## Igfbp4, Insulin-like growth factor-binding protein 4 in Mus musculus

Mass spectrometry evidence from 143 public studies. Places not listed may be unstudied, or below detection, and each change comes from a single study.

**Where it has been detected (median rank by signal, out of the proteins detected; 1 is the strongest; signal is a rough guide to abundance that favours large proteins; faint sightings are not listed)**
- amniotic fluid; no. 12 of 530 (1 study)
- cerebrospinal fluid; no. 180 of 1100 (7 studies, 140 to 290)
- blood plasma; no. 270 of 760 (11 studies, middle half 240 to 300)
- ascites; no. 400 of 1500 (2 studies, 340 to 470)
- blood serum; no. 340 of 840 (3 studies, 330 to 350)
- pancreatic cancer cells; no. 1100 of 7100 (1 study)
- urine; no. 500 of 1300 (2 studies, 41 to 960)
- calvaria; no. 950 of 4600 (1 study)
- tendon; no. 750 of 2300 (1 study)
- blood myeloid cells; no. 1500 of 6000 (1 study)
- femur; no. 1300 of 3700 (2 studies, 190 to 2400)
- Ba/F3 cells; no. 1400 of 3900 (2 studies, 1000 to 1700)
- MIN6 cells; no. 2100 of 8300 (1 study)
- Hoxb8 progenitor cells; no. 1600 of 4800 (1 study)
- fibroblasts; no. 2200 of 7900 (1 study)
- skin fibroblasts; no. 1900 of 5400 (1 study)
- glomerulus; no. 2200 of 7400 (2 studies, 1100 to 3300)
- KP-1 cells; no. 1600 of 3600 (1 study)
- splenic red pulp macrophages; no. 2400 of 6400 (1 study)
- pelvis; no. 2400 of 6100 (1 study)
- Hepa 1-6 cells; no. 2400 of 6100 (2 studies, 1500 to 3300)
- kidney; no. 2800 of 7900 (5 studies, 2700 to 4500)
- E0771 cells; no. 2500 of 6000 (1 study)
- forearm bone; no. 2600 of 6400 (1 study)
- lung adenocarcinoma cells; no. 2500 of 5500 (1 study)
- kidney glomerulus; no. 3100 of 8800 (1 study)
- pancreatic ductal adenocarcinoma xenograft (Homo sapiens with Mus musculus); no. 1800 of 2800 (1 study)
- KPK cells; no. 2200 of 3700 (1 study)
- blood progenitor cells; no. 3300 of 8300 (1 study)
- calvarial osteoblasts; no. 2600 of 4800 (1 study)
- liver; no. 2900 of 5700 (32 studies, middle half 2000 to 3400)
- ML-1 cells; no. 3200 of 7000 (1 study)
- Neuro-2a cells; no. 3300 of 6900 (3 studies, 1700 to 4700)
- J774A.1 cells; no. 3000 of 5900 (1 study)
- visceral adipose tissue; no. 3200 of 6300 (2 studies, 1800 to 4600)
- head; no. 3000 of 5800 (1 study)
- posterior presomitic mesoderm; no. 3500 of 7400 (1 study)
- cytotoxic T cells; no. 3400 of 6600 (1 study)
- embryonic fibroblasts; no. 4100 of 8500 (4 studies, 2000 to 5300)
- subcutaneous white adipose tissue; no. 3700 of 6900 (2 studies, 3100 to 4300)
- somites; no. 4000 of 7500 (1 study)
- hepatocytes; no. 3800 of 6600 (3 studies, 1300 to 4600)
- brain; no. 4400 of 8300 (3 studies, 2800 to 7000)
- tenocytes; no. 3900 of 6200 (1 study)
- embryo; no. 3700 of 5700 (1 study)
- cortical neurons; no. 4600 of 8600 (1 study)
- anterior presomitic mesoderm; no. 4300 of 7500 (1 study)
- epididymal white adipose tissue; no. 4100 of 6700 (2 studies, 3800 to 4400)
- subcutaneous adipose tissue; no. 4700 of 8700 (1 study)
- ovary; no. 4600 of 7900 (1 study)
- CD4+ T cells; no. 4400 of 7100 (1 study)
- kidney tubules; no. 4500 of 6600 (1 study)
- lung fibroblasts; no. 4900 of 7100 (1 study)
- spleen; no. 5300 of 8100 (2 studies, 4800 to 5700)
- striatum; no. 5400 of 8300 (2 studies, 5300 to 5400)
- Th2 cells; no. 5000 of 7200 (1 study)
- hepatoma cells; no. 5600 of 8600 (1 study)
- lung; no. 6000 of 9100 (3 studies, 4700 to 6600)

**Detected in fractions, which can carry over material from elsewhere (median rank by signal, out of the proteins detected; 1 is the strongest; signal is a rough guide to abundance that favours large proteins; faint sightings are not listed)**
- 8661 pancreatic cancer cells, culture medium; no. 5 of 2600 (1 study)
- pancreatic cancer cells, culture medium; no. 8 of 2800 (1 study)
- 9091 pancreatic cancer cells, culture medium; no. 9 of 2700 (1 study)
- brain endothelial cells, culture medium; no. 11 of 2000 (1 study)
- pancreatic cancer cell lines, culture medium; no. 33 of 650 (1 study)
- cardiac fibroblasts, culture medium; no. 9 of 34 (1 study)
- 3T3-J2 fibroblasts, culture medium; no. 57 of 1100 (1 study)
- MC38 cells, culture medium; no. 120 of 1800 (1 study)
- blood plasma, extracellular vesicles; no. 120 of 1500 (1 study)
- cancer-associated fibroblasts, culture medium; no. 250 of 3400 (1 study)
- blood plasma, VLDL; no. 68 of 240 (1 study)
- blood serum, VLDL; no. 140 of 960 (1 study)
- astrocytes, culture medium; no. 300 of 3400 (1 study)
- blood serum, depleted of abundant proteins; no. 260 of 1700 (2 studies, 100 to 410)
- Tm1 cells, culture medium; no. 220 of 940 (1 study)
- mesothelial cells, cytosol; no. 500 of 2600 (1 study)
- mesothelial cells, membranes; no. 860 of 6000 (1 study)
- primary hepatocytes, culture medium; no. 610 of 2900 (1 study)
- small intestinal epithelial cells, membranes; no. 1200 of 6400 (1 study)

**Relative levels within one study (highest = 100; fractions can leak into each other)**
- kidney 100, liver 74, brain 34

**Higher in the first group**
- conditioned medium of lethally irradiated mouse 3T3-J2 fibroblast feeder cells | low-quality vs standard-quality feeder layer, medium at 6 h | 2.3× (n=3)
- conditioned medium of lethally irradiated mouse 3T3-J2 fibroblast feeder cells | low-quality vs standard-quality feeder layer, medium at 16 h | 4.2× (n=3)
- B cells purified from lymph nodes of adult C57BL/6 mice | anti-CD40 (40 h) vs naive | quantified only in CD40 (n=3)
- conditioned serum-free medium of differentiated C2C12 myotubes | insulin (10 nM, 6 h) vs untreated | 3.2× (n=5)
- FFPE colon tissue of mice | DSS colitis vs untreated | quantified only in DSS (n=3)
- decellularized extracellular matrix of colon from mice | DSS colitis day 10 vs healthy | 2.9× (n=5)
- conditioned Opti-MEM medium (secretome) of doxycycline-induced Cas9 mouse embryonic fibroblasts | Dmxl1 and Dmxl2 double knockout vs control sgRNA | 20× (n=5)
- mouse EPP2 pancreatic cancer cells with doxycycline-induced Cas9 | Ctu1 knockout vs control, both with 50 nM rapamycin | 1.6× (n=5)
- mouse EPP2 pancreatic cancer cells with doxycycline-induced Cas9 | Elp3 knockout vs control, both with 50 nM rapamycin | 1.5× (n=5)
- secretome of cultured mouse dermal fibroblasts | Fbn1 G234D/G234D homozygous mutant vs wild type | 1.6× (n=3)
- mitochondria isolated from liver of adult C3H/HeJ mice | DEN-induced tumor vs saline-treated liver | 2× (n=8)
- mitochondria isolated from liver of adult C3H/HeJ mice | DEN-induced tumor vs nontumor tissue of DEN-treated mice | 1.6× (n=9)
- liver of mice | CDAHFD vs regular chow | 1.8× (n=6)
- liver of male C57BL/6J mice | cold (5 °C) vs thermoneutral (30 °C), 3 weeks | 2× (n=8)
- cytoplasmic fraction of livers from 3-month-old C57BL/6 mice | hepatocyte-specific Atg7 knockout vs control | 2.6×
- matrix vesicles isolated from extracellular matrix of MC3T3-E1 mouse osteoblast cultures | day 21 vs day 7 of osteogenic differentiation | 1.5× (n=3)
- 24 h urine collections from adult LRP2(fl/fl);apoE-Cre mice | proximal tubule megalin deletion vs Cre-negative control, before cardiac arrest and CPR | 68× (n=2)

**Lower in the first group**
- secreted proteins in concentrated culture supernatant of mouse 9091 pancreatic cancer cells | trametinib plus nintedanib (3 days) vs untreated | 5.2× (n=3)
- secreted proteins in concentrated culture supernatant of mouse 9091 pancreatic cancer cells | trametinib plus nintedanib (7 days) vs untreated | 4.7× (n=3)
- amniotic fluid of mouse fetuses | day 15 vs day 13 | 1.9× (n=3)
- amniotic fluid of mouse fetuses | day 17 vs day 15 | 2× (n=3)
- amniotic fluid of mouse fetuses | day 17 vs day 11 | 3.5× (n=3)
- mouse Ba/F3 cells expressing FLT3-ITD with the insertion in the juxtamembrane domain | quizartinib (24 h) vs untreated | 8.3× (n=4)
- mouse Ba/F3 cells expressing FLT3-ITD with the insertion in the tyrosine kinase domain | quizartinib (24 h) vs untreated | 8.1× (n=4)
- subcellular fractions of mouse Ba/F3 cells expressing FLT3-ITD in the juxtamembrane domain | midostaurin (100 nM, 24 h) vs untreated | 8.8× (n=3)
- top7-abundant-protein-depleted plasma of C57BL/6J mice | LPS (4 h) vs saline | 2.3× (n=3)
- blood plasma of haptoglobin-knockout mice | 5 days after Trypanosoma brucei brucei infection vs before infection, in haptoglobin-knockout mice | 1.9× (n=4)
- primary CD4+ T cells from mice transduced with a Foxk1 vector vs primary CD4+ T cells from mice transduced with an empty vector | FOXK1 overexpression vs empty vector, non-stimulated | 1.7× (n=4)
- primary CD4+ T cells from mice transduced with an empty vector | CD3/CD28 activation for 24 h vs non-stimulated, empty vector | 2.6× (n=4)
- primary CD4+ T cells from mice transduced with an empty vector | CD3/CD28 activation for 48 h vs non-stimulated, empty vector | 3.6× (n=4)
- serum-free conditioned medium of mouse CT26 colon carcinoma cells | Adam15 knockout vs wild type | 1.6× (n=3)
- cytotoxic CD8+ T cells (CTL) generated in culture from P14 TCR-transgenic mouse lymphocytes | TCR restimulation (4 h) vs unstimulated | 7.8× (n=3)
- mouse cytotoxic T lymphocytes (CD8+ effector T cells) expanded in culture | anti-CD3 restimulation (4.5 h) vs IL-2 maintained unstimulated, both untreated | 3.6× (n=4)
- conditioned medium (secretome) of cultured wild-type mouse hepatocytes | TGFB1 vs untreated, in wild-type hepatocytes | quantified only in WT control (n=4)
- primary hepatocytes isolated from mouse liver, cultured | Lrrc58 siRNA A vs scramble siRNA | 1.6× (n=5)
- primary hepatocytes isolated from mouse liver, cultured | Lrrc58 siRNA B vs scramble siRNA | 1.8× (n=5)
- kidney of adult male C57BL/6 mice | sepsis-associated acute kidney injury vs sepsis without kidney injury, both 24 h after LPS | 1.7× (n=6)
- liver of mice | liver-specific Lonp1 knockout vs wild type | 1.6× (n=3)
- conditioned medium of cultured pancreatic cancer cells derived from KPCP mouse tumors | BB94 vs DMSO | 1.9× (n=3)
- primary hepatocytes isolated from liver of adult male C57BL/6NTac mice and 2D-cultured vs liver of adult male C57BL/6NTac mice | 24 h 2D culture of primary hepatocytes vs whole liver | 6.6× (n=8)
- serum-free conditioned medium of mouse RAW264.7 macrophage cells | DMXAA (4 h) vs DMSO | 1.6× (n=3)
- spleen of C57BL/6J mice | 4 weeks vs 1 week of age | 1.5× (n=10)

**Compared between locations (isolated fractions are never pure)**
- extracellular vesicles from mouse 4T1 breast cancer cells | MoVes vs small EVs | 3.8× higher (n=3)
- Mus musculus | kidney vs brain | 2.9× higher (n=2)
- Mus musculus | liver vs brain | 2.2× higher (n=2)
- Mus musculus nuclear extract | lung vs liver, ZT7 | 5.2× lower (n=3)
- Mus musculus nuclear extract | lung vs liver, ZT10 | 3.3× lower (n=3)